== mrps28 – Small ribosomal subunit protein uS15m, Neurospora crassa ==

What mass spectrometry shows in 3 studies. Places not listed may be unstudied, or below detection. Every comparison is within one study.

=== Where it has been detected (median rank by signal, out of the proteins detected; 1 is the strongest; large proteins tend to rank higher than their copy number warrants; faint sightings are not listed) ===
* cultured cells | no. 980 of 3200 (2 studies, 800 to 1200)
* mycelium | no. 1100 of 3600 (1 study)
* conidia | no. 1800 of 3600 (1 study)